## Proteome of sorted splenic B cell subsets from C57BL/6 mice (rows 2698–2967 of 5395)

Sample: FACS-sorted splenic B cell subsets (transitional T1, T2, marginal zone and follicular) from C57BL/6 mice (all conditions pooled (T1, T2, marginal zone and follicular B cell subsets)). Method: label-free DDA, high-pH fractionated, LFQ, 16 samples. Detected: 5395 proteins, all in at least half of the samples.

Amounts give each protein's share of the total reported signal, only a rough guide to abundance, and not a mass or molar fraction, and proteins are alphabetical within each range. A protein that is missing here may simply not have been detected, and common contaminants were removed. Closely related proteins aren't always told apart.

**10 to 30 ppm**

| symbol | accession | description |
| --- | --- | --- |
| Aatf | Q9JKX4 | Protein AATF |
| Abhd17b | Q7M759 | Alpha/beta hydrolase domain-containing protein 17B |
| Acsf3 | Q3URE1 | Malonate--CoA ligase ACSF3, mitochondrial |
| Agpat3 | Q9D517 | 1-acyl-sn-glycerol-3-phosphate acyltransferase gamma |
| Alg2 | Q9DBE8 | Alpha-1,3/1,6-mannosyltransferase ALG2 |
| Alg5 | Q9DB25 | Dolichyl-phosphate beta-glucosyltransferase |
| Alkbh5 | Q3TSG4 | RNA demethylase ALKBH5 |
| Arhgap26 | Q6ZQ82 | Rho GTPase-activating protein 26 |
| Arl3 | Q9WUL7 | ADP-ribosylation factor-like protein 3 |
| Asap1 | Q9QWY8 | Arf-GAP with SH3 domain, ANK repeat and PH domain-containing protein 1 |
| Atg5 | Q99J83 | Autophagy protein 5 |
| Atp1b3 | P97370 | Sodium/potassium-transporting ATPase subunit beta-3 |
| Atp5f1d | Q9D3D9 | ATP synthase F(1) complex subunit delta, mitochondrial |
| Atp5if1 | O35143 | ATPase inhibitor, mitochondrial |
| Atp8a1 | P70704 | Phospholipid-transporting ATPase IA |
| Atxn10 | P28658 | Ataxin-10 |
| Aup1 | P70295 | Lipid droplet-regulating VLDL assembly factor AUP1 |
| B4galnt1 | Q09200 | Beta-1,4 N-acetylgalactosaminyltransferase 1 |
| Babam1 | Q3UI43 | BRISC and BRCA1-A complex member 1 |
| Bcap29 | Q61334 | B-cell receptor-associated protein 29 |
| Bcl7a | Q9CXE2 | B-cell CLL/lymphoma 7 protein family member A |
| Bola1 | Q9D8S9 | BolA-like protein 1 |
| Btf3 | Q64152 | Transcription factor BTF3 |
| Carhsp1 | Q9CR86 | Calcium-regulated heat stable protein 1 |
| Casp2 | P29594 | Caspase-2 |
| Cbr4 | Q91VT4 | 3-oxoacyl-[acyl-carrier-protein] reductase |
| Ccdc134 | Q8C7V8 | Coiled-coil domain-containing protein 134 |
| Cd44 | P15379 | CD44 antigen |
| Cdc16 | Q8R349 | Cell division cycle protein 16 homolog |
| Cdk5 | P49615 | Cyclin-dependent kinase 5 |
| Cebpz | P53569 | CCAAT/enhancer-binding protein zeta |
| Cenpc | P49452 | Centromere protein C |
| Cep43 | Q66JX5 | Centrosomal protein 43 |
| Cers2 | Q924Z4 | Ceramide synthase 2 |
| Cfap20 | Q8BTU1 | Cilia- and flagella-associated protein 20 |
| Chd1 | P40201 | Chromodomain-helicase-DNA-binding protein 1 |
| Chuk | Q60680 | Inhibitor of nuclear factor kappa-B kinase subunit alpha |
| Ciapin1 | Q8WTY4 | Anamorsin |
| Clasp1 | Q80TV8 | CLIP-associating protein 1 |
| Cnot10 | Q8BH15 | CCR4-NOT transcription complex subunit 10 |
| Cnpy2 | Q9QXT0 | Protein canopy homolog 2 |
| Coasy | Q9DBL7 | Bifunctional coenzyme A synthase |
| Crtc2 | Q3U182 | CREB-regulated transcription coactivator 2 |
| Ctc1 | Q5SUQ9 | CST complex subunit CTC1 |
| Ctdspl2 | Q8BG15 | CTD small phosphatase-like protein 2 |
| Ctsb | P10605 | Cathepsin B |
| Cux1 | P53564 | Homeobox protein cut-like 1 |
| Cyb561a3 | Q6P1H1 | Lysosomal membrane ascorbate-dependent ferrireductase CYB561A3 |
| Cyb5a | P56395 | Cytochrome b5 |
| Cyld | Q80TQ2 | Ubiquitin carboxyl-terminal hydrolase CYLD |
| Cyp20a1 | Q8BKE6 | Cytochrome P450 20A1 |
| Daxx | O35613 | Death domain-associated protein 6 |
| Dcaf13 | Q6PAC3 | DDB1- and CUL4-associated factor 13 |
| Dcaf7 | P61963 | DDB1- and CUL4-associated factor 7 |
| Ddah2 | Q99LD8 | Putative hydrolase DDAH2 |
| Ddx10 | Q80Y44 | Probable ATP-dependent RNA helicase DDX10 |
| Ddx3y | Q62095 | ATP-dependent RNA helicase DDX3Y |
| Ddx51 | Q6P9R1 | ATP-dependent RNA helicase DDX51 |
| Derpc | P0CG14 | Decreased expression in renal and prostate cancer protein |
| Dglucy | Q8BH86 | D-glutamate cyclase, mitochondrial |
| Dhrs7 | Q9CXR1 | Dehydrogenase/reductase SDR family member 7 |
| Dhx37 | Q6NZL1 | DEAH (Asp-Glu-Ala-His) box polypeptide 37 |
| Dmxl1 | Q6PNC0 | DmX-like protein 1 |
| Dok1 | P97465 | Docking protein 1 |
| Eci2 | Q9WUR2 | Enoyl-CoA delta isomerase 2 |
| Efr3a | Q8BG67 | Protein EFR3 homolog A |
| Ehmt1 | Q5DW34 | Histone-lysine N-methyltransferase EHMT1 |
| Eif2b3 | B1AUN2 | Translation initiation factor eIF2B subunit gamma |
| Eif2b4 | Q61749 | Translation initiation factor eIF2B subunit delta |
| Eif2b5 | Q8CHW4 | Translation initiation factor eIF2B subunit epsilon |
| Elf2 | Q9JHC9 | ETS-related transcription factor Elf-2 |
| Elmo2 | Q8BHL5 | Engulfment and cell motility protein 2 |
| Emc3 | Q99KI3 | ER membrane protein complex subunit 3 |
| Emc7 | Q9EP72 | Endoplasmic reticulum membrane protein complex subunit 7 |
| Emc8 | O70378 | ER membrane protein complex subunit 8 |
| Ep300 | B2RWS6 | Histone acetyltransferase p300 |
| Epn1 | Q80VP1 | Epsin-1 |
| Ercc3 | P49135 | General transcription and DNA repair factor IIH helicase/translocase subunit XPB |
| Ercc4 | Q9QZD4 | DNA repair endonuclease XPF |
| Ero1a | Q8R180 | ERO1-like protein alpha |
| Evi2b | Q8VD58 | Protein EVI2B |
| Exoc2 | Q9D4H1 | Exocyst complex component 2 |
| Exoc4 | O35382 | Exocyst complex component 4 |
| Exoc7 | O35250 | Exocyst complex component 7 |
| Exog | Q8C163 | Nuclease EXOG, mitochondrial |
| Fabp5 | Q05816 | Fatty acid-binding protein 5 |
| Faf1 | P54731 | FAS-associated factor 1 |
| Fam162a | Q9D6U8 | Protein FAM162A |
| Fech | P22315 | Ferrochelatase, mitochondrial |
| Flad1 | Q8R123 | FAD synthase |
| Fnbp4 | Q6ZQ03 | Formin-binding protein 4 |
| Gabpb2 | P81069 | GA-binding protein subunit beta-2 |
| Gbe1 | Q9D6Y9 | 1,4-alpha-glucan-branching enzyme |
| Gdpgp1 | Q3TLS3 | GDP-D-glucose phosphorylase 1 |
| Gnpat | P98192 | Dihydroxyacetone phosphate acyltransferase |
| Gtf3c3 | Q3TMP1 | General transcription factor IIIC, polypeptide 3 |
| Gtf3c5 | Q8R2T8 | General transcription factor 3C polypeptide 5 |
| Hat1 | Q8BY71 | Histone acetyltransferase type B catalytic subunit |
| Hdac10 | Q6P3E7 | Polyamine deacetylase HDAC10 |
| Hddc2 | Q3SXD3 | 5'-deoxynucleotidase HDDC2 |
| Hexa | P29416 | Beta-hexosaminidase subunit alpha |
| Hgs | Q99LI8 | Hepatocyte growth factor-regulated tyrosine kinase substrate |
| Hmg20a | Q9DC33 | High mobility group protein 20A |
| Icam2 | P35330 | Intercellular adhesion molecule 2 |
| Ints14 | Q8R3P6 | Integrator complex subunit 14 |
| Ints8 | Q80V86 | Integrator complex subunit 8 |
| Ipo4 | Q8VI75 | Importin-4 |
| Itch | Q8C863 | E3 ubiquitin-protein ligase Itchy |
| Itga4 | Q00651 | Integrin alpha-4 |
| Kmt2d | Q6PDK2 | Histone-lysine N-methyltransferase 2D |
| Kri1 | Q8VDQ9 | Protein KRI1 homolog |
| Lamp1 | P11438 | Lysosome-associated membrane glycoprotein 1 |
| Leo1 | Q5XJE5 | RNA polymerase-associated protein LEO1 |
| Marcksl1 | P28667 | MARCKS-related protein |
| Mau2 | Q9D2X5 | MAU2 chromatid cohesion factor homolog |
| Mbd1 | Q9Z2E2 | Methyl-CpG-binding domain protein 1 |
| Med1 | Q925J9 | Mediator of RNA polymerase II transcription subunit 1 |
| Med14 | A2ABV5 | Mediator of RNA polymerase II transcription subunit 14 |
| Med23 | Q80YQ2 | Mediator of RNA polymerase II transcription subunit 23 |
| Mef2d | Q63943 | Myocyte-specific enhancer factor 2D |
| Memo1 | Q91VH6 | Protein MEMO1 |
| Mff | Q6PCP5 | Mitochondrial fission factor |
| Mix23 | Q8R3Q6 | Protein MIX23 |
| Mlycd | Q99J39 | Malonyl-CoA decarboxylase, mitochondrial |
| Mpc2 | Q9D023 | Mitochondrial pyruvate carrier 2 |
| Mrpl21 | Q9D1N9 | Large ribosomal subunit protein bL21m |
| Mrpl46 | Q9EQI8 | Large ribosomal subunit protein mL46 |
| Mrps23 | Q8VE22 | Small ribosomal subunit protein mS23 |
| Mrps34 | Q9JIK9 | Small ribosomal subunit protein mS34 |
| Mrps9 | Q9D7N3 | Small ribosomal subunit protein uS9m |
| Mta3 | Q924K8 | Metastasis-associated protein MTA3 |
| Mtco1 | P00397 | Cytochrome c oxidase subunit 1 |
| Mtnd4 | P03911 | NADH-ubiquinone oxidoreductase chain 4 |
| N4bp2 | F8VQG7 | NEDD4-binding protein 2-like 2 |
| Ncapg | E9PWG6 | Non-SMC condensin I complex, subunit G |
| Nck1 | Q99M51 | SH2/SH3 adapter protein Nck1 |
| Ncor2 | Q9WU42 | Nuclear receptor corepressor 2 |
| Ndc1 | Q8VCB1 | Nucleoporin NDC1 |
| Nedd4l | Q8CFI0 | E3 ubiquitin-protein ligase NEDD4-like |
| Neil1 | Q8K4Q6 | Endonuclease 8-like 1 |
| Nfrkb | Q6PIJ4 | Nuclear factor related to kappa-B-binding protein |
| Nfyb | P63139 | Nuclear transcription factor Y subunit beta |
| Nln | Q91YP2 | Neurolysin, mitochondrial |
| Nme3 | Q9WV85 | Nucleoside diphosphate kinase 3 |
| Nol11 | Q8BJW5 | Nucleolar protein 11 |
| Nol8 | Q3UHX0 | Nucleolar protein 8 |
| Nrm | Q8VC65 | Nurim |
| Nsdhl | Q9R1J0 | Sterol-4-alpha-carboxylate 3-dehydrogenase, decarboxylating |
| Nsmaf | O35242 | Protein FAN |
| Nsmce4a | G3XA30 | Non-structural maintenance of chromosomes element 4 |
| Nudt3 | Q9JI46 | Diphosphoinositol polyphosphate phosphohydrolase 1 |
| Nup43 | P59235 | Nucleoporin Nup43 |
| Osbpl11 | Q8CI95 | Oxysterol-binding protein-related protein 11 |
| Osbpl9 | A2A8Z1 | Oxysterol-binding protein-related protein 9 |
| Oxsm | Q9D404 | 3-oxoacyl-[acyl-carrier-protein] synthase, mitochondrial |
| Paox | Q8C0L6 | Peroxisomal N(1)-acetyl-spermine/spermidine oxidase |
| Pcbd2 | Q9CZL5 | Pterin-4-alpha-carbinolamine dehydratase 2 |
| Pdk1 | Q8BFP9 | [Pyruvate dehydrogenase (acetyl-transferring)] kinase isozyme 1, mitochondrial |
| Pfdn4 | E9Q6U4 | Prefoldin subunit 4 |
| Pfdn5 | Q9WU28 | Prefoldin subunit 5 |
| Phf8 | Q80TJ7 | Histone lysine demethylase PHF8 |
| Pi4kb | Q8BKC8 | Phosphatidylinositol 4-kinase beta |
| Pip4k2c | Q91XU3 | Phosphatidylinositol 5-phosphate 4-kinase type-2 gamma |
| Pold3 | Q9EQ28 | DNA polymerase delta subunit 3 |
| Polr1a | O35134 | DNA-directed RNA polymerase I subunit RPA1 |
| Pon2 | Q62086 | Serum paraoxonase/arylesterase 2 |
| Pop1 | Q9D4G5 | Processing of precursor 1, ribonuclease P/MRP family, (S. cerevisiae) |
| Ppan | Q91YU8 | Suppressor of SWI4 1 homolog |
| Ppcs | Q8VDG5 | Phosphopantothenate--cysteine ligase |
| Ppig | A2AR02 | Peptidyl-prolyl cis-trans isomerase G |
| Ppil3 | Q9D6L8 | Peptidyl-prolyl cis-trans isomerase-like 3 |
| Ppp1r11 | Q8K1L5 | E3 ubiquitin-protein ligase PPP1R11 |
| Ppp2r5c | Q60996 | Serine/threonine-protein phosphatase 2A 56 kDa regulatory subunit gamma isoform |
| Prcp | Q7TMR0 | Lysosomal Pro-X carboxypeptidase |
| Prim2 | P33610 | DNA primase large subunit |
| Prkrip1 | Q9CWV6 | PRKR-interacting protein 1 |
| Psmd10 | Q9Z2X2 | 26S proteasome non-ATPase regulatory subunit 10 |
| Psmg1 | Q9JK23 | Proteasome assembly chaperone 1 |
| Pwp2 | Q8BU03 | Periodic tryptophan protein 2 homolog |
| Rab43 | Q8CG50 | Ras-related protein Rab-43 |
| Rab9a | Q9R0M6 | Ras-related protein Rab-9A |
| Rars2 | Q3U186 | Probable arginine--tRNA ligase, mitochondrial |
| Rassf5 | Q5EBH1 | Ras association domain-containing protein 5 |
| Rbm33 | Q9CXK9 | RNA-binding protein 33 |
| Rcl1 | Q9JJT0 | RNA 3'-terminal phosphate cyclase-like protein |
| Recql | Q9Z129 | ATP-dependent DNA helicase Q1 |
| Rhot2 | Q8JZN7 | Mitochondrial Rho GTPase 2 |
| Ripk1 | Q60855 | Receptor-interacting serine/threonine-protein kinase 1 |
| Rnaseh2c | Q9CQ18 | Ribonuclease H2 subunit C |
| Rnf2 | Q9CQJ4 | E3 ubiquitin-protein ligase RING2 |
| Rp2 | Q9EPK2 | Protein XRP2 |
| Rttn | Q8R4Y8 | Rotatin |
| Sar1a | P36536 | Small COPII coat GTPase SAR1A |
| Scyl1 | Q9EQC5 | N-terminal kinase-like protein |
| Sel1l | Q9Z2G6 | Protein sel-1 homolog 1 |
| Selenof | Q9ERR7 | Selenoprotein F |
| Selenot | P62342 | Thioredoxin reductase-like selenoprotein T |
| Sirt2 | Q8VDQ8 | NAD-dependent protein deacetylase sirtuin-2 |
| Slc12a6 | Q924N4 | Solute carrier family 12 member 6 |
| Slc28a2 | O88627 | Sodium/nucleoside cotransporter 2 |
| Slc3a2 | P10852 | Amino acid transporter heavy chain SLC3A2 |
| Slfn5 | Q8CBA2 | Schlafen family member 5 |
| Slu7 | Q8BHJ9 | Pre-mRNA-splicing factor SLU7 |
| Smad2 | Q62432 | Mothers against decapentaplegic homolog 2 |
| Smap1 | Q91VZ6 | Stromal membrane-associated protein 1 |
| Smarcal1 | Q8BJL0 | SWI/SNF-related matrix-associated actin-dependent regulator of chromatin subfamily A-like protein 1 |
| Snrpb2 | Q9CQI7 | U2 small nuclear ribonucleoprotein B'' |
| Snx17 | Q8BVL3 | Sorting nexin-17 |
| Snx30 | Q8CE50 | Sorting nexin-30 |
| Soat1 | Q61263 | Sterol O-acyltransferase 1 |
| Spg21 | Q9CQC8 | Maspardin |
| Spg7 | Q3ULF4 | Mitochondrial inner membrane m-AAA protease component paraplegin |
| Spryd4 | Q91WK1 | SPRY domain-containing protein 4 |
| Sptlc2 | P97363 | Serine palmitoyltransferase 2 |
| Stambpl1 | Q76N33 | AMSH-like protease |
| Steep1 | Q8VDP2 | STING ER exit protein |
| Stxbp3 | Q60770 | Syntaxin-binding protein 3 |
| Szrd1 | Q6NXN1 | SUZ RNA-binding domain-containing |
| Taf5 | Q8C092 | Transcription initiation factor TFIID subunit 5 |
| Tamm41 | Q3TUH1 | Phosphatidate cytidylyltransferase, mitochondrial |
| Tbcc | Q8VCN9 | Tubulin-specific chaperone C |
| Tbl1x | Q9QXE7 | F-box-like/WD repeat-containing protein TBL1X |
| Thoc7 | Q7TMY4 | THO complex subunit 7 homolog |
| Tmem209 | Q8BRG8 | Transmembrane protein 209 |
| Tmem214 | Q8BM55 | Transmembrane protein 214 |
| Tp53rkb | Q99PW4 | EKC/KEOPS complex subunit Tp53rkb |
| Trabd | Q99JY4 | TraB domain-containing protein |
| Traf5 | P70191 | TNF receptor-associated factor 5 |
| Trappc12 | Q8K2L8 | Trafficking protein particle complex subunit 12 |
| Trappc5 | Q9CQA1 | Trafficking protein particle complex subunit 5 |
| Trappc6b | Q9D289 | Trafficking protein particle complex subunit 6B |
| Trim65 | Q8BFW4 | E3 ubiquitin-protein ligase TRIM65 |
| Trmt5 | Q9D0C4 | tRNA (guanine(37)-N(1))-methyltransferase |
| Trmt61a | Q80XC2 | tRNA (adenine(58)-N(1))-methyltransferase catalytic subunit TRMT61A |
| Tsg101 | Q61187 | Tumor susceptibility gene 101 protein |
| Uba5 | Q8VE47 | Ubiquitin-like modifier-activating enzyme 5 |
| Ube2o | Q6ZPJ3 | (E3-independent) E2 ubiquitin-conjugating enzyme UBE2O |
| Ube4b | Q9ES00 | Ubiquitin conjugation factor E4 B |
| Ubfd1 | Q78JW9 | Ubiquitin domain-containing protein UBFD1 |
| Ubl5 | Q9EPV8 | Ubiquitin-like protein 5 |
| Ubr1 | O70481 | E3 ubiquitin-protein ligase UBR1 |
| Ubxn6 | Q99PL6 | UBX domain-containing protein 6 |
| Uimc1 | Q5U5Q9 | BRCA1-A complex subunit RAP80 |
| Unc119b | Q8C4B4 | Protein unc-119 homolog B |
| Uprt | B1AVZ0 | Uracil phosphoribosyltransferase homolog |
| Uqcr10 | Q8R1I1 | Cytochrome b-c1 complex subunit 9 |
| Usp25 | P57080 | Ubiquitin carboxyl-terminal hydrolase 25 |
| Utp23 | Q9CX11 | rRNA-processing protein UTP23 homolog |
| Utp3 | Q9JI13 | Something about silencing protein 10 |
| Utp6 | Q8VCY6 | U3 small nucleolar RNA-associated protein 6 homolog |
| Vamp3 | P63024 | Vesicle-associated membrane protein 3 |
| Vamp7 | P70280 | Vesicle-associated membrane protein 7 |
| Vav2 | Q60992 | Guanine nucleotide exchange factor VAV2 |
| Vipas39 | Q8BGQ1 | Spermatogenesis-defective protein 39 homolog |
| Vps41 | Q5KU39 | Vacuolar protein sorting-associated protein 41 homolog |
| Vps45 | P97390 | Vacuolar protein sorting-associated protein 45 |
| Wdr70 | Q3TWF6 | WD repeat-containing protein 70 |
| Wdr74 | Q8VCG3 | WD repeat-containing protein 74 |
| Wdr81 | Q5ND34 | WD repeat-containing protein 81 |
| Wiz | O88286 | Protein Wiz |
| Wrnip1 | Q91XU0 | ATPase WRNIP1 |
| Xpc | P51612 | DNA repair protein complementing XP-C cells homolog |
| Ythdc1 | E9Q5K9 | YTH domain-containing protein 1 |
| Ythdf2 | Q91YT7 | YTH domain-containing family protein 2 |
| Zc3hc1 | Q80YV2 | Zinc finger C3HC-type protein 1 |
| Zmat2 | Q9CPW7 | Zinc finger matrin-type protein 2 |
| Znf318 | Q99PP2 | Zinc finger protein 318 |
| Znf593 | Q9DB42 | Zinc finger protein 593 |
| Znf800 | Q0VEE6 | Zinc finger protein 800 |
| Zyx | Q62523 | Zyxin |